## Ndrg2 (Protein NDRG2), Rattus norvegicus

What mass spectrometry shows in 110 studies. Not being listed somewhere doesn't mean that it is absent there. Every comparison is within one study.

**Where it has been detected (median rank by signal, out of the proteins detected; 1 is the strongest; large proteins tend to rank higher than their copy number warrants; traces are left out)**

- cerebellum molecular layer — rank 36 of 5100 (1 study)
- cerebellar white matter — rank 43 of 4900 (1 study)
- spinal cord — rank 120 of 5500 (4 studies, 110 to 150)
- medial amygdala — rank 120 of 4500 (1 study)
- spinal dorsal horn — rank 93 of 1700 (1 study)
- trigeminal ganglion — rank 180 of 4800 (1 study)
- neocortex — rank 160 of 3300 (1 study)
- left ventricle — rank 230 of 5400 (1 study)
- nucleus accumbens — rank 270 of 5900 (2 studies, 260 to 280)
- hippocampus — rank 230 of 4000 (11 studies, middle half 150 to 280)
- brain — rank 210 of 3200 (9 studies, middle half 180 to 290)
- lateral septum — rank 230 of 3800 (1 study)
- heart left ventricle — rank 210 of 3000 (4 studies, 140 to 550)
- cerebral cortex — rank 250 of 3900 (1 study)
- right ventricle — rank 250 of 3200 (2 studies, 210 to 290)
- plantaris muscle — rank 150 of 1100 (1 study)
- heart ventricle — rank 220 of 2100 (1 study)
- frontal cortex — rank 370 of 5800 (2 studies, 210 to 520)
- heart — rank 220 of 2100 (14 studies, middle half 200 to 280)
- skeletal muscle — rank 250 of 2600 (2 studies, 240 to 260)
- cochlea — rank 220 of 2000 (1 study)
- muscle — rank 210 of 1400 (1 study)
- right atrium — rank 430 of 5700 (1 study)
- left atrium — rank 440 of 5600 (1 study)
- liver — rank 380 of 3300 (13 studies, middle half 300 to 480)
- visual cortex — rank 300 of 1900 (1 study)
- retina — rank 180 of 520 (2 studies, 130 to 230)
- cardiomyocytes — rank 480 of 3500 (4 studies, 340 to 690)
- gastrocnemius muscle — rank 200 of 400 (1 study)
- ovary — rank 490 of 2400 (1 study)
- primary hepatocytes — rank 480 of 2200 (1 study)
- medial prefrontal cortex — rank 710 of 4500 (1 study)
- cortical neurons — rank 770 of 4700 (1 study)
- tibialis anterior muscle — rank 320 of 640 (1 study)
- ependymal cells — rank 430 of 1100 (1 study)
- cultured neuronal cells — rank 1300 of 6300 (1 study)
- atrial cardiomyocytes — rank 1100 of 4400 (1 study)
- Sertoli cells — rank 1400 of 4400 (1 study)
- neurointermediate lobe of pituitary — rank 1800 of 7400 (2 studies, 1500 to 2200)
- lung — rank 1500 of 5100 (3 studies, 1000 to 1600)
- primitive heart tube — rank 1900 of 7100 (1 study)
- bone marrow mesenchymal stromal cells — rank 1900 of 7300 (1 study)
- colon — rank 1000 of 1800 (1 study)
- cardiac fibroblasts — rank 1400 of 2800 (1 study)
- cardiomyocyte-neuron co-culture — rank 1300 of 2500 (1 study)
- RCS cells — rank 1600 of 3400 (1 study)
- submandibular gland — rank 1900 of 4700 (1 study)
- PC12 cells — rank 1800 of 3600 (3 studies, 640 to 1800)
- kidney — rank 2800 of 7300 (3 studies, 2100 to 3500)
- oligodendrocyte precursor cells — rank 2000 of 3400 (1 study)
- testis — rank 2700 of 4200 (2 studies, 1700 to 3700)
- kidney tubules — rank 3300 of 5900 (1 study)
- heart primordium — rank 4800 of 7200 (1 study)

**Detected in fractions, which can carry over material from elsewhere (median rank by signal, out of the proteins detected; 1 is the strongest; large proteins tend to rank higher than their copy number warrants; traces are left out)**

- hippocampus, synaptoneurosomes — rank 250 of 3800 (1 study)
- striatum, membranes — rank 200 of 2400 (1 study)
- prefrontal cortex, synaptosomes — rank 200 of 1800 (1 study)
- prefrontal cortex, cytosol — rank 170 of 1200 (2 studies)
- frontal cortex, synaptosomes — rank 430 of 6700 (1 study)
- hippocampus, synaptosomes — rank 260 of 2100 (1 study)
- heart, mitochondria — rank 210 of 790 (1 study)
- primary hepatocytes, culture medium — rank 200 of 720 (1 study)
- prefrontal cortex, non-synaptic mitochondria — rank 270 of 960 (1 study)
- right ventricle, mitochondria — rank 430 of 2500 (1 study)
- liver, microsomes — rank 990 of 5400 (1 study)
- cultured neuronal cells, culture medium — rank 780 of 2900 (1 study)

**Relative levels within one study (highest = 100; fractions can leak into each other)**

- right ventricle 100, left ventricle 87, right atrium 24, left atrium 24
- skeletal muscle 100, brain 90, heart 82, liver 60, down to spleen 2
- skeletal muscle 100, lung 9, kidney 3, testis 3

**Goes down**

- colonic epithelial cells isolated from male Wistar Munich rats | bile acid diet (1% w/w, 10 days) vs control diet | 1.6× (n=5)
- liver of adult female Wistar rats | pregnancy (day 18 of gestation) vs non-pregnant | 1.9× (n=7)
- neonatal rat ventricular myocytes in culture | Tbx18 transduction vs GFP transduction | 2.4× (n=5)

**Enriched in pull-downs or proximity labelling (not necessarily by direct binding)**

- anti-AKAP2 immunoprecipitations from primary rat cardiac fibroblasts | AKAP2 immunoprecipitation vs control IgG | quantified only in AKAP2 IP (n=3)
- streptavidin pull-downs from adult rat cardiomyocytes expressing Cavβ2b-V5-APEX2, treated with biotin-phenol | biotinylated (+H2O2) vs non-activated (-H2O2) Cavβ2b-APEX2 pull-down | quantified only in with H2O2 (n=3)

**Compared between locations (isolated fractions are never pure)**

- Rattus norvegicus brain | synaptic vesicle fraction vs synaptosome fraction | 18× lower (n=3)
- Rattus norvegicus | brain vs liver | 1.8× higher (n=3)
- Rattus norvegicus | cardiac fibroblasts vs cardiomyocytes | 6.4× lower (n=3)
- femoral bone tissue of rats | defect callus with scaffold vs contralateral bone, diabetic rats, 21 days | 1.5× higher (n=4)
- Rattus norvegicus | kidney vs lung | 2.4× lower (n=8, technical repeats)
- heart tissue of rats | left atrium vs left ventricle | 3.3× lower (n=3)
- Rattus norvegicus | lung vs kidney | 3.1× higher (n=4)
- Rattus norvegicus | skeletal muscle vs liver, both fresh frozen | 2.3× higher (n=4)
- heart tissue of rats | right atrium vs right ventricle | 3.7× lower (n=3)
- Rattus norvegicus | leg muscle vs kidney | 39× higher (n=4)
- Rattus norvegicus | testis vs liver, both fresh frozen | 10× lower (n=4)
- Rattus norvegicus | testis vs liver | 5.7× lower (n=3)

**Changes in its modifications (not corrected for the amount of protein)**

- S332 phosphorylation (Q8VBU2): differentiated rat L6 myotubes | DNP vs untreated | 1.9× higher (n=4)
- S332 phosphorylation (Q8VBU2): differentiated rat L6 myotubes | hyperosmotic stress vs untreated | 2.2× higher (n=3)
- S335 phosphorylation (Q8VBU2): differentiated rat L6 myotubes | DNP vs untreated | 6.8× higher (n=4)
- S335 phosphorylation (Q8VBU2): differentiated rat L6 myotubes | aripiprazole vs untreated | 2.1× higher (n=4)
- S335 phosphorylation (Q8VBU2): differentiated rat L6 myotubes | AICAR and A-769662 vs untreated | 3.3× higher (n=3)
- S335 phosphorylation (Q8VBU2): differentiated rat L6 myotubes | hyperosmotic stress vs untreated | 2.5× higher (n=3)
- S338 phosphorylation (Q8VBU2): differentiated rat L6 myotubes | DNP vs untreated | 1.8× higher (n=4)
- S338 phosphorylation (Q8VBU2): differentiated rat L6 myotubes | hyperosmotic stress vs untreated | 2.1× higher (n=3)
- S350 phosphorylation (Q8VBU2): differentiated rat L6 myotubes | hyperosmotic stress vs untreated | 1.7× higher (n=3)
- S353 phosphorylation (Q8VBU2): differentiated rat L6 myotubes | hyperosmotic stress vs untreated | 1.7× higher (n=3)
- T330 phosphorylation (Q8VBU2): differentiated rat L6 myotubes | DNP vs untreated | 3.2× lower (n=4)